## Cupriavidus metallidurans ttg2, Putative toluene tolerance family protein

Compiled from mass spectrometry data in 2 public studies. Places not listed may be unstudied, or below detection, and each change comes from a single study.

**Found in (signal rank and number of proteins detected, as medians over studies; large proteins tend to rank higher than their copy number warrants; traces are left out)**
- cultured cells	rank 680 of 1900 (2 studies, 510 to 850)

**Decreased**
- copper ions (2 days) vs untreated — Cupriavidus metallidurans CH34 cells in mineral water — 2.2-fold (n=3)
- copper ions (3 days) vs untreated — Cupriavidus metallidurans CH34 cells in mineral water — 3.5-fold (n=3)
- copper ions (4 days) vs untreated — Cupriavidus metallidurans CH34 cells in mineral water — 5.8-fold (n=3)